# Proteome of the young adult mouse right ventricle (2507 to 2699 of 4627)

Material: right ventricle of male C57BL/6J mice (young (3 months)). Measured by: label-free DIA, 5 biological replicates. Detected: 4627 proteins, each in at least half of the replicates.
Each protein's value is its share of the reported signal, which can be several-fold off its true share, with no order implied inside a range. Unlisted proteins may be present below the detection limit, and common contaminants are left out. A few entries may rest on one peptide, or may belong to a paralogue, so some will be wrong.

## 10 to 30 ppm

| symbol | description |
| --- | --- |
| Abcb1a | ATP-dependent translocase ABCB1 |
| Abcf2 | ATP-binding cassette sub-family F member 2 |
| Ablim3 | Actin-binding LIM protein 3 |
| Acot11 | Acyl-coenzyme A thioesterase 11 |
| Ago3 | Protein argonaute-3 |
| Atl2 | Atlastin-2 |
| Bicd2 | Protein bicaudal D homolog 2 |
| C4b | Complement C4-B |
| Ccdc47 | PAT complex subunit CCDC47 |
| Cdc23 | Cell division cycle protein 23 homolog |
| Cdk5 | Cyclin-dependent kinase 5 |
| Dpm3 | Dolichol-phosphate mannosyltransferase subunit 3 |
| Eif2b4 | Translation initiation factor eIF2B subunit delta |
| Eno2 | Gamma-enolase |
| Epn1 | Epsin-1 |
| Ero1a | ERO1-like protein alpha |
| Fbln1 | Fibulin-1 |
| Fhl3 | Four and a half LIM domains protein 3 |
| Fnta | Protein farnesyltransferase/geranylgeranyltransferase type-1 subunit alpha |
| Git2 | ARF GTPase-activating protein GIT2 |
| Grk2 | Beta-adrenergic receptor kinase 1 |
| Gstm4 | Glutathione S-transferase Mu 4 |
| Hdhd3 | Haloacid dehalogenase-like hydrolase domain-containing protein 3 |
| Map1b | Microtubule-associated protein 1B |
| Mfap4 | Microfibril-associated glycoprotein 4 |
| Mrps11 | Small ribosomal subunit protein uS11m |
| Mrps18c | Small ribosomal subunit protein bS18m |
| Mrps31 | Small ribosomal subunit protein mS31 |
| Mrrf | Ribosome-recycling factor, mitochondrial |
| Ndufa4l2 | NADH dehydrogenase [ubiquinone] 1 alpha subcomplex subunit 4-like 2 |
| Q0VG49 | Uncharacterized protein C15orf61 homolog |
| Q6PIU9 | Uncharacterized protein FLJ45252 homolog |
| Rab3ip | Rab-3A-interacting protein |
| Rabgap1l | Rab GTPase-activating protein 1-like |
| Serac1 | Protein SERAC1 |
| Slc12a2 | Solute carrier family 12 member 2 |
| Slc25a10 | Mitochondrial dicarboxylate carrier |
| Slfn5 | Schlafen family member 5 |
| Smpdl3a | Cyclic GMP-AMP phosphodiesterase SMPDL3A |
| Snw1 | SNW domain-containing protein 1 |
| Strn4 | Striatin-4 |
| Ube2d1 | Ubiquitin-conjugating enzyme E2 D1 |
| Vps45 | Vacuolar protein sorting-associated protein 45 |
| Vwf | von Willebrand factor |
| Wasl | Actin nucleation-promoting factor WASL |
| Zmpste24 | CAAX prenyl protease 1 homolog |

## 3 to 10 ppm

| gene name | name |
| --- | --- |
| Abcb6 | ATP-binding cassette sub-family B member 6 |
| Adam10 | Disintegrin and metalloproteinase domain-containing protein 10 |
| Agpat5 | 1-acyl-sn-glycerol-3-phosphate acyltransferase epsilon |
| Aifm2 | Ferroptosis suppressor protein 1 |
| Alox5 | Polyunsaturated fatty acid 5-lipoxygenase |
| Ankfy1 | Rabankyrin-5 |
| Ankrd17 | Ankyrin repeat domain-containing protein 17 |
| Appl2 | DCC-interacting protein 13-beta |
| Arfip1 | Arfaptin-1 |
| Arhgap17 | Rho GTPase-activating protein 17 |
| Arhgef6 | Rho guanine nucleotide exchange factor 6 |
| Arih1 | E3 ubiquitin-protein ligase ARIH1 |
| Atp8a1 | Phospholipid-transporting ATPase IA |
| Baz1b | Tyrosine-protein kinase BAZ1B |
| Bcap29 | B-cell receptor-associated protein 29 |
| Bclaf1 | Bcl-2-associated transcription factor 1 |
| Btnl9 | Butyrophilin-like protein 9 |
| Cav3 | Caveolin-3 |
| Ccar2 | Cell cycle and apoptosis regulator protein 2 |
| Cd2ap | CD2-associated protein |
| Col14a1 | Collagen alpha-1(XIV) chain |
| Cox17 | Cytochrome c oxidase copper chaperone |
| Cpsf3 | Cleavage and polyadenylation specificity factor subunit 3 |
| Ctbp2 | C-terminal-binding protein 2 |
| Ctsa | Lysosomal protective protein |
| Dab2 | Disabled homolog 2 |
| Dcaf6 | DDB1- and CUL4-associated factor 6 |
| Ddah1 | N(G),N(G)-dimethylarginine dimethylaminohydrolase 1 |
| Ddx21 | Nucleolar RNA helicase 2 |
| Dip2b | Disco-interacting protein 2 homolog B |
| Dnajc7 | DnaJ homolog subfamily C member 7 |
| Dpp9 | Dipeptidyl peptidase 9 |
| Eef1akmt1 | EEF1A lysine methyltransferase 1 |
| Eef1e1 | Eukaryotic translation elongation factor 1 epsilon-1 |
| Ei24 | Etoposide-induced protein 2.4 |
| Elac2 | Zinc phosphodiesterase ELAC protein 2 |
| Emc7 | Endoplasmic reticulum membrane protein complex subunit 7 |
| Emilin2 | EMILIN-2 |
| Enah | Protein enabled homolog |
| Endod1 | Endonuclease domain-containing 1 protein |
| Epm2aip1 | EPM2A-interacting protein 1 |
| Esyt2 | Extended synaptotagmin-2 |
| Exoc2 | Exocyst complex component 2 |
| Exoc7 | Exocyst complex component 7 |
| Fasn | Fatty acid synthase |
| Fdps | Farnesyl pyrophosphate synthase |
| Filip1 | Filamin-A-interacting protein 1 |
| Fn3k | Fructosamine-3-kinase |
| Fn3krp | Ketosamine-3-kinase |
| Galk2 | N-acetylgalactosamine kinase |
| Galt | Galactose-1-phosphate uridylyltransferase |
| Glrx | Glutaredoxin-1 |
| Gmppa | Mannose-1-phosphate guanylyltransferase regulatory subunit alpha |
| Gnl1 | Guanine nucleotide-binding protein-like 1 |
| Golga4 | Golgin subfamily A member 4 |
| Golga5 | Golgin subfamily A member 5 |
| H1-1 | Histone H1.1 |
| Hemk2 | Methyltransferase HEMK2 |
| Hexa | Beta-hexosaminidase subunit alpha |
| Homer1 | Homer protein homolog 1 |
| Hpcal1 | Hippocalcin-like protein 1 |
| Hsd17b12 | Very-long-chain 3-oxoacyl-CoA reductase |
| Lamp2 | Lysosome-associated membrane glycoprotein 2 |
| Lancl2 | LanC-like protein 2 |
| Limd1 | LIM domain-containing protein 1 |
| Lipt2 | Octanoyl-[acyl-carrier-protein]:protein N-octanoyltransferase LIPT2, mitochondrial |
| Lrba | Lipopolysaccharide-responsive and beige-like anchor protein |
| Ltbp4 | Latent-transforming growth factor beta-binding protein 4 |
| Lypla2 | Acyl-protein thioesterase 2 |
| Map1lc3a | Microtubule-associated protein 1 light chain 3 alpha |
| Mfge8 | Lactadherin |
| Mia3 | Transport and Golgi organization protein 1 homolog |
| Mul1 | Mitochondrial ubiquitin ligase activator of NFKB 1 |
| Myg1 | MYG1 exonuclease |
| Myh10 | Myosin-10 |
| Naa20 | N-alpha-acetyltransferase 20 |
| Napg | Gamma-soluble NSF attachment protein |
| Ncoa5 | Nuclear receptor coactivator 5 |
| Nectin2 | Nectin-2 |
| Nek9 | Serine/threonine-protein kinase Nek9 |
| Niban2 | Protein Niban 2 |
| Nrbp1 | Nuclear receptor-binding protein |
| Nudt5 | ADP-sugar pyrophosphatase |
| Nup98 | Nuclear pore complex protein Nup98-Nup96 |
| Osgep | tRNA N6-adenosine threonylcarbamoyltransferase |
| Paqr9 | Membrane progesterone receptor epsilon |
| Pdcd6 | Programmed cell death protein 6 |
| Pdcl3 | Phosducin-like protein 3 |
| Pde12 | 2',5'-phosphodiesterase 12 |
| Pef1 | Peflin |
| Pelo | Protein pelota homolog |
| Pex10 | Peroxisome biogenesis factor 10 |
| Pip4k2a | Phosphatidylinositol 5-phosphate 4-kinase type-2 alpha |
| Plbd2 | Putative phospholipase B-like 2 |
| Ppp4c | Serine/threonine-protein phosphatase 4 catalytic subunit |
| Ppp6r3 | Serine/threonine-protein phosphatase 6 regulatory subunit 3 |
| Praf2 | PRA1 family protein 2 |
| Prkaa1 | 5'-AMP-activated protein kinase catalytic subunit alpha-1 |
| Prkg1 | cGMP-dependent protein kinase 1 |
| Prorsd1 | Prolyl-tRNA synthetase associated domain-containing protein 1 |
| Pttg1ip | Pituitary tumor-transforming gene 1 protein-interacting protein |
| Ranbp2 | E3 SUMO-protein ligase RanBP2 |
| Rangap1 | Ran GTPase-activating protein 1 |
| Rock1 | Rho-associated protein kinase 1 |
| Rpa3 | Replication protein A 14 kDa subunit |
| Rpl19 | Large ribosomal subunit protein eL19 |
| Rrm2b | Ribonucleoside-diphosphate reductase subunit M2 B |
| Sart3 | Spliceosome associated factor 3, U4/U6 recycling protein |
| Sec16a | Protein transport protein Sec16A |
| Sec61a1 | Protein transport protein Sec61 subunit alpha isoform 1 |
| Serpinf2 | Alpha-2-antiplasmin |
| Sf3b3 | Splicing factor 3B subunit 3 |
| Sft2d2 | Vesicle transport protein SFT2B |
| Slc25a24 | Mitochondrial adenyl nucleotide antiporter SLC25A24 |
| Snap29 | Synaptosomal-associated protein 29 |
| Snx1 | Sorting nexin-1 |
| Sod3 | Extracellular superoxide dismutase [Cu-Zn] |
| Srprb | Signal recognition particle receptor subunit beta |
| Stk24 | Serine/threonine-protein kinase 24 |
| Stk38l | Serine/threonine-protein kinase 38-like |
| Tafazzin | Tafazzin |
| Tapt1 | Transmembrane anterior posterior transformation protein 1 |
| Tm9sf4 | Transmembrane 9 superfamily member 4 |
| Tmem141 | Transmembrane protein 141 |
| Tmem201 | Transmembrane protein 201 |
| Tmem230 | Transmembrane protein 230 |
| Tprg1l | Tumor protein p63-regulated gene 1-like protein |
| Tsc22d4 | TSC22 domain family protein 4 |
| Tubb2b | Tubulin beta-2B chain |
| Uap1 | UDP-N-acetylhexosamine pyrophosphorylase |
| Ublcp1 | Ubiquitin-like domain-containing CTD phosphatase 1 |
| Uchl3 | Ubiquitin carboxyl-terminal hydrolase isozyme L3 |
| Uqcc2 | Ubiquinol-cytochrome c reductase complex assembly factor 2 |
| Uqcc3 | Ubiquinol-cytochrome-c reductase complex assembly factor 3 |
| Usp4 | Ubiquitin carboxyl-terminal hydrolase 4 |
| Usp7 | Ubiquitin carboxyl-terminal hydrolase 7 |
| Vps13a | Intermembrane lipid transfer protein VPS13A |
| Vps16 | Vacuolar protein sorting-associated protein 16 homolog |
| Vps28 | Vacuolar protein sorting-associated protein 28 homolog |
| Wars2 | Tryptophan--tRNA ligase, mitochondrial |
| Wdr13 | WD repeat-containing protein 13 |
| Wdr77 | Methylosome protein WDR77 |
| Wipi1 | WD repeat domain phosphoinositide-interacting protein 1 |
| Wls | Protein wntless homolog |
| Ykt6 | Synaptobrevin homolog YKT6 |
| Yme1l1 | ATP-dependent zinc metalloprotease YME1L1 |
| Znf512 | Zinc finger protein 512 |